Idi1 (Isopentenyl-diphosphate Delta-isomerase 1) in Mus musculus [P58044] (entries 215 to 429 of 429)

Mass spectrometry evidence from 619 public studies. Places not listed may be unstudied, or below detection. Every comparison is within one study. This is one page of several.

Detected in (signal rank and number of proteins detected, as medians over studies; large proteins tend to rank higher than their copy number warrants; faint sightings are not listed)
kidney glomerulus; no. 3200 of 8800 (1 study)
mini-oocytes; no. 2700 of 6000 (1 study)
femur; no. 2700 of 6200 (1 study)
pelvis; no. 2700 of 6100 (1 study)
Purkinje cells; no. 1800 of 2600 (1 study)
glomerulus; no. 2800 of 6100 (3 studies, 2600 to 4000)
GT1-7 cells; no. 2200 of 3700 (1 study)
corpus callosum; no. 2600 of 5100 (2 studies, 2300 to 2800)
bEnd.3 cells; no. 2700 of 5300 (2 studies, 2200 to 3200)
heart; no. 2600 of 4700 (5 studies, 1400 to 3900)
cardiac outflow tract; no. 3000 of 6200 (1 study)
bone marrow pro/pre-B cells; no. 2500 of 4200 (1 study)
microglia; no. 3100 of 6300 (3 studies, 3000 to 3300)
BMA3.1A7 cells; no. 2900 of 5500 (1 study)
colon (Mus musculus with Citrobacter rodentium); no. 2700 of 4700 (1 study)
peritoneal macrophages; no. 3200 of 6800 (1 study)
hepatoma cells; no. 3600 of 8600 (1 study)
peritoneal exudate cells; no. 2800 of 4700 (1 study)
naive CD8+ T cells; no. 2800 of 4700 (2 studies, 2400 to 3200)
glomeruli; no. 4000 of 9700 (1 study)
visceral adipose tissue; no. 3400 of 6400 (2 studies, 2300 to 4400)
bone marrow; no. 3400 of 6200 (3 studies, 1700 to 3900)
kidney tubules; no. 3400 of 6100 (2 studies, 3000 to 3700)
full-grown oocytes; no. 2800 of 4200 (1 study)
calvaria; no. 2900 of 4600 (1 study)
soleus muscle; no. 3000 of 4800 (1 study)
marginal zone B cells; no. 3100 of 4900 (1 study)
splenic marginal zone B cells; no. 3100 of 4900 (1 study)
subcutaneous adipose tissue; no. 3500 of 6200 (2 studies, 2600 to 4400)
liver sinusoidal endothelial cells; no. 3600 of 6500 (1 study)
bone marrow neutrophils; no. 2900 of 4200 (1 study)
right ventricle; no. 3200 of 4900 (1 study)
cardiomyocytes; no. 3700 of 5800 (2 studies, 3600 to 3700)
spinal cord macrophages; no. 4500 of 8400 (1 study)
right atrium; no. 3600 of 5500 (1 study)
left atrium; no. 3800 of 5500 (1 study)
mammary xenograft tumor (Homo sapiens with Mus musculus); no. 4800 of 8100 (1 study)

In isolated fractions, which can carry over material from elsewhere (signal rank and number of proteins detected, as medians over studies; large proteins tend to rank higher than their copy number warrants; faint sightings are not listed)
cortical neuron neurites, neurites; no. 350 of 4500 (1 study)
cortical cultures, culture medium (Mus musculus with Human alphaherpesvirus 1); no. 320 of 2600 (1 study)
MC38 cells, culture medium; no. 280 of 1800 (1 study)
cortical cultures, culture medium; no. 340 of 2500 (1 study)
hippocampus, cytosol; no. 650 of 7800 (1 study)
mesothelial cells, cytosol; no. 490 of 4200 (1 study)
cortical neuron soma, soma; no. 580 of 5800 (1 study)
cerebral cortex, cytosol; no. 880 of 8200 (1 study)
small intestinal epithelial cells, cytosol; no. 690 of 4900 (1 study)
bone marrow, cytoplasm; no. 840 of 7300 (1 study)
cerebral cortex, synaptosomes; no. 1000 of 8100 (1 study)
9091 pancreatic cancer cells, culture medium; no. 610 of 2700 (1 study)
dental epithelium, nucleus; no. 520 of 2000 (1 study)
C2C12 cells, cytoplasm; no. 1000 of 6900 (1 study)
primary hepatocytes, culture medium; no. 690 of 2900 (1 study)
T-cell blasts, T-cell immunological synaptosomes; no. 750 of 3300 (1 study)
embryonic fibroblasts, cytoplasm; no. 590 of 2000 (1 study)
T-cell blasts, exosomes; no. 780 of 3500 (1 study)
hippocampus, synaptosomes; no. 1200 of 8100 (1 study)
8661 pancreatic cancer cells, culture medium; no. 750 of 2600 (1 study)
embryonic stem cells, nucleus; no. 980 of 4200 (1 study)
pancreatic cancer cells, culture medium; no. 820 of 2800 (1 study)
hepatic stellate cells, cytosol; no. 870 of 3100 (1 study)
mesothelial cells, membranes; no. 1200 of 6000 (1 study)
embryonic stem cells, cytosol; no. 920 of 3300 (1 study)
liver, cytoplasm; no. 1400 of 6600 (1 study)
stem cells, chromatin; no. 1100 of 4300 (1 study)
bone marrow, membranes; no. 1600 of 8500 (1 study)
small intestinal epithelial cells, membranes; no. 1500 of 6400 (1 study)
embryonic stem cells, chromatin; no. 1900 of 7900 (1 study)
brain microvessels, microvascular fragments; no. 2400 of 9100 (1 study)

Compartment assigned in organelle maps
actin-binding proteins (UniProt gives peroxisome); cortical neurons, primary neurons

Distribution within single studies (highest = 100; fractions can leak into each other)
liver 100, kidney 95, brain 26
thymus 100, kidney 72, lung 46, spleen 41
BV-2 cells 100, cultured microglia 62, microglia 14
liver 100, kidney 65, brain 42
liver 100, small intestine 67, large intestine 46, kidney 27, down to spleen 6
fractions of neural stem cells: cytosol 100, whole 46, nucleus 6
fractions of 4T1 cells: blebbisomes 100, large extracellular vesicles 72, motile vesicles 68, 2800 g pellet 64, down to small extracellular vesicles 49

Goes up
low-quality vs standard-quality feeder layer, medium at 16 h [conditioned medium of lethally irradiated mouse 3T3-J2 fibroblast feeder cells]: 6.9× (n=3)
trametinib plus nintedanib (3 days) vs untreated [secreted proteins in concentrated culture supernatant of mouse 9091 pancreatic cancer cells]: 2.4× (n=3)
LPS + IL-4 stimulation vs naive [primary B cells from mouse lymph nodes, activated in culture]: 11× (n=3)
activated vs naive [primary B cells from mouse lymph nodes]: 8.2× (n=3)
LPS and IL-4 (24 h) vs naive [CD19+ B cells sorted from lymph nodes of adult C57BL/6 mice]: 5.3× (n=3)
TLR9 ligand added vs none, in wild-type B cells stimulated with anti-IgM and anti-CD40 [splenic CD23+ B cells from mice, purified and stimulated in vitro]: 1.8× (n=4)
TLR9 ligand added vs none, in Rock1 knockout B cells stimulated with anti-IgM and anti-CD40 [splenic CD23+ B cells from mice, purified and stimulated in vitro]: 1.9× (n=4)
anti-CD40 (40 h) vs naive [B cells purified from lymph nodes of adult C57BL/6 mice]: 2.7× (n=3)
anti-CD40 + IL-4 (40 h) vs naive [B cells purified from lymph nodes of adult C57BL/6 mice]: 5.5× (n=3)
anti-IgM (40 h) vs naive [B cells purified from lymph nodes of adult C57BL/6 mice]: 4.4× (n=3)
anti-IgM + anti-CD40 (40 h) vs naive [B cells purified from lymph nodes of adult C57BL/6 mice]: 8.2× (n=3); this study has 2 more such comparisons
blastocyst vs full-grown oocyte [blastocysts from C57BL/6J female x PWK/PhJ male mice, cultured in vitro from 8-cell embryos vs full-grown oocytes of C57BL/6J female mice]: 2.4× (n=2)
methyl beta-cyclodextrin (24 h) vs vehicle [membrane fraction of bone marrow cells from INR leukemic mice cultured ex vivo]: 1.7× (n=3)
leukemia with heterozygous mutant IL7R vs control pro/pre-B cells [sorted CD45-intermediate B220-intermediate IgM-negative pro- and pre-B cell precursors from bone marrow of mice]: 1.7× (n=3)
Acly shRNA knockdown vs control [mouse C3H10T1/2 cells]: 2.4× (n=3)
24 h anti-CD3/CD28 activation vs resting, wild type [naive CD4 T cells sorted from lymph nodes of mice]: 5.3× (n=3)
CD3/CD28 stimulation for 48 h vs not stimulated, Foxk1 knockout [CD8+ T cells from wild-type mice]: 6.1× (n=4)
Cstb knockout vs wild type [cerebellar synaptosomes of postnatal day 14 mice]: 1.9× (n=5)
neonatal vs normal-hearing adult [cochleae of male BALB/c mice vs cochleae of adult male BALB/c mice]: 2.8× (n=3)
Hpb infection (day 14) vs naive, in mast cell ST2 cKO mice [duodenum of adult MCPT5Cre x ST2f/f mast cell ST2 conditional knockout mice]: 1.7× (n=4)
day 3 vs day 0 of reprogramming, wild-type [mouse embryonic fibroblasts and early iPSC colonies during reprogramming with Yamanaka factors]: 1.7× (n=3)
48 h of epiblast-like cell induction vs untreated [mouse embryonic stem cells (E14TG2a) differentiated towards epiblast-like cells]: 1.6× (n=4)
72 h of epiblast-like cell induction vs untreated [mouse embryonic stem cells (E14TG2a) differentiated towards epiblast-like cells]: 1.7× (n=4)
epiblast-like cells (48 h differentiation) vs naive embryonic stem cells, both wild type [epiblast-like cells differentiated for 48 h from mouse J1 embryonic stem cells vs naive mouse J1 embryonic stem cells cultured in 2i/LIF]: 1.5× (n=3)
high-fat diet-induced obesity vs chow-fed control [inguinal white adipose tissue of adult male C57BL/6J mice]: 1.7× (n=5)
4 weeks vs 1 week of age [kidney of C57BL/6J mice]: 1.5× (n=10)
DEN-induced tumor vs saline-treated liver [mitochondria isolated from liver of adult C3H/HeJ mice]: 2.3× (n=8)
DEN-induced tumor vs nontumor tissue of DEN-treated mice [mitochondria isolated from liver of adult C3H/HeJ mice]: 3.1× (n=9)
Apc/Smad4 intestinal cancer cachexia vs wild-type littermates, females [liver of C57BL/6N-background mice]: 2× (n=2)
Apc/Smad4 intestinal cancer cachexia vs wild-type littermates, males [liver of C57BL/6N-background mice]: 3× (n=2)
SEKI melanoma xenograft cachexia vs tumour-free controls, females [liver of BALB/c nude mice]: 2.3× (n=2)
SEKI melanoma xenograft cachexia vs tumour-free controls, males [liver of BALB/c nude mice]: 2.1× (n=2)
Coasy ASO vs control ASO, both on CDAHFD [liver of mice]: 2.3× (n=6)
IMT vs vehicle, both on a high-fat diet [liver tissue of adult male C57BL/6N mice on a high-fat diet]: 2.5× (n=3)
IMT vs vehicle, both on a chow diet [ultrapure mitochondria isolated from liver of adult male C57BL/6N mice on a chow diet]: 1.5× (n=3)
IMT vs vehicle, both on a high-fat diet [ultrapure mitochondria isolated from liver of adult male C57BL/6N mice on a high-fat diet]: 3× (n=3)
4 weeks vs 1 week of age [liver of C57BL/6J mice]: 3× (n=10)
hepatocyte Tsc1 knockout with RagA GTP vs wild type [livers of adult female mice after 24 h fasting]: 1.4× (n=4)
lanifibranor (30 mg/kg, 21 days) vs vehicle [liver of female Lal-/- (lysosomal acid lipase-deficient) mice]: 2× (n=4)
polypharmacy vs untreated control [liver of aged male C57BL/6J mice]: 2.8× (n=8)
450 mOsm/l medium vs 350 mOsm/l control, both at 37 °C [quiescent primary lung fibroblasts from mice, grown to confluence in culture]: 1.4× (n=2)
IL-4 and IL-33 vs untreated [cultured primary mouse mast cells]: 1.7× (n=4)
IgE, IL-4 and IL-33 vs untreated [cultured primary mouse mast cells]: 1.7× (n=4)
4F mini-oocytes (day 21) vs in vivo fully grown oocytes [oocyte-like cells (mini-oocytes) induced in culture from mouse embryonic stem cells vs fully grown oocytes collected from ovaries of mice]: 1.7× (n=3)
8F mini-oocytes (day 21) vs in vivo fully grown oocytes [oocyte-like cells (mini-oocytes) induced in culture from mouse embryonic stem cells vs fully grown oocytes collected from ovaries of mice]: 1.7× (n=3)
RNF185 shRNA knockdown vs empty pLKO vector control [mouse prostate cancer MPC3 cells]: 2× (n=3)
24 h activation with anti-CD3/CD28 vs resting, young mice [naive CD4+ T cells purified from spleens of mice]: 5.1× (n=3)
anoxia vs normoxia, both in soft collagen matrix [NIH 3T3 mouse fibroblasts embedded in 3D collagen type I matrices]: 1.6× (n=3)
overfeeding-induced obesity vs ad libitum obesity [conditioned medium from ex vivo cultured perigonadal adipose tissue of adult male C57BL/6J mice]: 2.3× (n=5)
Pkp2 conditional knockout vs control [right ventricle of mice]: 1.6× (n=5)
activated (CD11a-positive) vs control (CD11a-negative) CD4+ T cells, in P2rx7 knockout mice [flow-sorted splenic CD4+ T cells from Plasmodium chabaudi-infected mice at day 6 of infection]: 2× (n=3)
cold (5 °C) vs thermoneutral (30 °C), 3 weeks [subcutaneous white adipose tissue of male C57BL/6J mice]: 2.4× (n=5)
corneal abrasion (18 h) vs basal, in Pax6+/+ mice [tears of adult female mice]: 1.8× (n=5)

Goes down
Lactobacillus reuteri lysate vs untreated, day 8 of differentiation [3T3-L1 adipocytes differentiated in culture]: 2.5× (n=4)
Eif4a1 knockout vs wild type [splenic B cells from Cd23-cre mice activated for 24 h on CD40L-expressing feeder cells with IL-4]: 2× (n=3)
4 weeks vs 1 week of age [brain of C57BL/6J mice]: 1.8× (n=9)
germline Ucp1 knockout vs wild type [brown adipose tissue of adult mice]: 1.3× (n=8)
high-fat diet vs normal chow diet [interscapular brown adipose tissue of mice]: 1.7× (n=4)
Emc3 knockout vs floxed control [brown adipose tissue of mice]: 2.2× (n=3)
Cct8 knockout vs wild type, activated 24 h [naive CD4 T cells sorted from lymph nodes of mice]: 4.8× (n=3)
insulin glargine vs vehicle, in Atm knockout [cerebellum of adult mice]: 2.2× (n=3)
lysolecithin lesion at 14 dpi vs no injection [corpus callosum of mice]: 1.5× (n=5)
Beng50 vs untreated, wild-type cells [cultured mouse cells with wild-type ZNG1]: 2.5× (n=4)
ZNG1 mutant vs wild type, both with Beng50 [cultured mouse cells with mutant ZNG1 vs cultured mouse cells with wild-type ZNG1]: 2× (n=4)
Usp30 knockout vs wild type, IL-2 maintained [in vitro activated cytotoxic T lymphocytes from mouse, maintained in IL-2]: 1.7× (n=4)
Usp30 knockout vs wild type, both restimulated with anti-CD3 for 4.5 h [in vitro activated cytotoxic T lymphocytes from mouse, maintained in IL-2]: 1.7× (n=4)
Usp30 knockout vs wild type, both restimulated with anti-CD3 for 4.5 h plus cycloheximide [in vitro activated cytotoxic T lymphocytes from mouse, maintained in IL-2]: 1.7× (n=4)
CYLD-deficient vs wild-type, day 3 of reprogramming [mouse embryonic fibroblasts and early iPSC colonies during reprogramming with Yamanaka factors]: 3.4× (n=3)
CYLD-deficient vs wild-type, day 4 of reprogramming [mouse embryonic fibroblasts and early iPSC colonies during reprogramming with Yamanaka factors]: 3.1× (n=3)
Lonp1 siRNA knockdown (48 h) vs non-targeting siRNA [immortalized mouse embryonic fibroblasts]: 1.5× (n=3)
Dmxl1 and Dmxl2 double knockout vs control sgRNA [conditioned Opti-MEM medium (secretome) of doxycycline-induced Cas9 mouse embryonic fibroblasts]: 1.8× (n=5)
CLPP siRNA vs non-targeting control siRNA [mouse embryonic fibroblasts]: 1.8× (n=4)
1.5 mM IMT (48 h) vs untreated control [mouse embryonic fibroblasts]: 1.7× (n=4)
2iL to serum/LIF for 1 day vs 2iL [mouse E14Tg2a embryonic stem cells]: 1.7× (n=3)
4 weeks high-fat diet then 4 weeks chow vs 8 weeks regular chow [epididymal visceral white adipose tissue of mice]: quantified only in chow 8 wk (n=5)
Elp3 knockout vs control, both DMSO [mouse EPP2 pancreatic cancer cells with doxycycline-induced Cas9]: 2.4× (n=5)
Ctu1 knockout vs control, both with 50 nM rapamycin [mouse EPP2 pancreatic cancer cells with doxycycline-induced Cas9]: 3.4× (n=5)
Elp3 knockout vs control, both with 50 nM rapamycin [mouse EPP2 pancreatic cancer cells with doxycycline-induced Cas9]: 4.1× (n=5)
50 nM rapamycin (40 h) vs DMSO in Ctu1 knockout cells [mouse EPP2 pancreatic cancer cells with doxycycline-induced Cas9]: 2.3× (n=5)
50 nM rapamycin (40 h) vs DMSO in Elp3 knockout cells [mouse EPP2 pancreatic cancer cells with doxycycline-induced Cas9]: 1.9× (n=5)
TGFB1 vs untreated, in wild-type hepatocytes [conditioned medium (secretome) of cultured wild-type mouse hepatocytes]: 1.6× (n=4)
day 4 neutrophils vs day 0 progenitors, control cells [neutrophils differentiated from mouse Hoxb8 cells for 4 days vs mouse Hoxb8 cell-derived progenitors, before differentiation]: 1.9× (n=3)
differentiated enterocyte-like state (Wnt inhibition with IWP-2) vs crypt-like state (Wnt stimulation with CHIR99021) [mini-gut organoids grown from mouse Lgr5+ intestinal stem cells in Matrigel]: 1.5× (n=3)
differentiated (Wnt inhibition, IWP-2) vs crypt-like (Wnt stimulation, CHIR99021) [mini-gut organoids grown in Matrigel from mouse Lgr5+ intestinal stem cells]: 1.5× (n=3)
unilateral ureteral obstruction vs sham operation [kidney of adult mice]: 3.4× (n=5)
30% caloric restriction vs ad libitum feeding, both with vehicle [kidney of adult male C57Bl6 mice]: 2.1× (n=5)
ischemia-reperfusion injury vs sham, both on control diet [kidney of male mice]: 1.6× (n=3)
Slc33a1 knockout with empty vector vs Slc33a1 cDNA add-back [Slc33a1 knockout KPK mouse lung cancer cells]: 1.4× (n=3)
postnatal day 30 vs postnatal day 1, wild type [whole lenses of postnatal day 30 C57BL/6J mice vs whole lenses of postnatal day 1 C57BL/6J mice]: 1.4× (n=3)
Slc6a6 (TauT) knockout vs wild type [Lin-negative leukemia stem cells sorted from spleens of leukemic mice]: 2.1× (n=5)
CDAHFD vs regular chow [liver of mice]: 1.8× (n=6)
2% cholesterol vs none, both Coasy ASO on CDAHFD [liver of mice]: 11× (n=6)
HPRT1 DsiRNA lipid nanoparticles vs no lipid nanoparticles, wild type [liver of mice]: 2.1× (n=3)
advanced NASH (fibrotic) vs normal [liver of mice]: 5.1× (n=8)
deprescribed polypharmacy vs continued polypharmacy [liver of aged male C57BL/6J mice]: 3.8× (n=8)
high-fat diet vs regular chow diet, 3 months [liver of Ldlr-deficient mice]: 6.9× (n=6)
high-fat diet vs regular chow diet, 6 months [liver of Ldlr-deficient mice]: 20× (n=6)
long-acting glucagon analogue vs vehicle, chow diet [liver of mice]: 2.4× (n=4)
partial hepatectomy vs control [liver of mice]: 1.5× (n=7)
fast food-mimicking diet vs low-fat diet, both housed at 22 °C for 24 weeks [liver of adult female mice]: 3.1× (n=6)
high-fat diet vs normal chow diet [liver of mice]: 3.3× (n=8)
32 °C vs 37 °C, both in 350 mOsm/l medium [quiescent primary lung fibroblasts from mice, grown to confluence in culture]: 1.4× (n=2)
low arginine vs normal arginine medium, both with DMSO [mouse MBEC4 brain microvascular endothelial cells]: 1.6× (n=3)
Ndufs4 knockout vs non-targeting control [allograft tumors of mouse melanoma cells grown in C57BL/6 mice]: 1.5× (n=4)
tirapazamine-resistant subline (kept in 5 µM tirapazamine) vs parental line [mouse MH22a hepatoma cells]: 2× (n=3)
4-hydroxytamoxifen-induced Wnk1 deletion vs ethanol [Wnk1 fl/- MLL-AF9 mouse leukaemia cells grown in culture]: 1.6× (n=4)
E15.5 vs E14 [neocortex lysate of CD-1 mice]: 1.7× (n=3)
cycloheximide vs control [mouse NIH/3T3 fibroblasts]: 4.2× (n=4)
high-fat diet, L-NAME and chronic hypoxia vs standard chow diet [right ventricle of adult mice]: 2.2× (n=4)
chronic hypoxia vs standard chow diet (normoxia) [right ventricle of adult mice]: 1.9× (n=4)
14-week-old vs 4-week-old females [sciatic nerve of C57BL/6J mice]: 2.2× (n=3)
spared nerve injury vs sham surgery, 7 days after [sciatic nerve of 4-week-old female mice]: 1.7× (n=6)
spared nerve injury vs sham surgery, 14 days after [sciatic nerve of 4-week-old female mice]: 2× (n=5)
spared nerve injury vs sham surgery, 14 days after [sciatic nerve of 4-week-old male mice]: 1.9× (n=6)
zileuton vs vehicle gel, both with imiquimod [back skin of adult mice]: 1.8× (n=6)
hypoxia vs normoxia, wild type [murine T cells]: 1.6× (n=4)
human aromatase overexpression (AROM+) vs wild type [testis of 11-month-old male mice]: 2.1× (n=3)

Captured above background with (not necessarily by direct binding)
TH-Cre;Rosa26-TurboID biotinylated-protein pull-down vs wild-type without TurboID [streptavidin pull-downs from brainstem of adult mice]: quantified only in TurboID mice (n=3)

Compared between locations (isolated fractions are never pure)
MoVes vs small EVs [extracellular vesicles from mouse 4T1 breast cancer cells]: 1.5× higher (n=3)
brain capillary fraction vs whole brain lysate [Mus musculus]: 2.4× lower (n=4)
distal vs proximal colon epithelium [Mus musculus]: 1.6× higher (n=4)
kidney vs brain [Mus musculus]: 3.5× higher (n=2)
kidney vs brain [Mus musculus]: 1.5× higher (n=2)
kidney vs liver, ZT4 [Mus musculus nuclear extract]: 2.4× lower (n=3)
kidney vs liver, ZT10 [Mus musculus nuclear extract]: 5.5× lower (n=3)
lobule layer 8 vs lobule layer 1 [hepatocytes sorted by CD73 and E-cadherin from mouse liver]: 2.8× higher (n=5)
liver vs brain [Mus musculus]: 3.8× higher (n=2)
liver vs brain [Mus musculus]: 2.3× higher (n=2)
lung vs kidney [Mus musculus]: 1.5× lower (n=3)
lung vs liver [Mus musculus membranes]: quantified only in Liver untreated (n=3)
lung vs liver, ZT7 [Mus musculus nuclear extract]: 1.6× lower (n=3)
lung vs liver, ZT10 [Mus musculus nuclear extract]: 6× lower (n=3)
nucleus vs whole cell input [mouse neural stem cells]: 7.8× lower (n=4)
nucleus vs cytosol [mouse neural stem cells]: 17× lower (n=4)
pDC vs cDC1 [Mus musculus]: 3.9× higher (n=4)
pDC vs cDC2 [Mus musculus]: 5.1× higher (n=4)
tendon vs central muscle [soleus muscle of mice, dissected into parts]: quantified only in tendon (n=4)
tendon vs muscle-tendon junction [soleus muscle of mice, dissected into parts]: 7.3× higher (n=4)
thymus vs spleen [Mus musculus]: 2.1× higher (n=3)